CYP20A1 – Cytochrome P450 family 20 subfamily A member 1, Equus caballus [A0A3Q2IF14]

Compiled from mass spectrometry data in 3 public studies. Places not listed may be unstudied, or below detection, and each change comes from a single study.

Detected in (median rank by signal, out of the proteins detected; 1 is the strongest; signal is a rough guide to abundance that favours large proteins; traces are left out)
- myofibroblasts  no. 1300 of 3200 (1 study)
- articular cartilage  no. 1600 of 3000 (1 study)
- superficial digital flexor tendon  no. 2300 of 4600 (1 study)
- deep digital flexor tendon  no. 2400 of 3900 (1 study)
- common digital extensor tendon  no. 2400 of 3800 (1 study)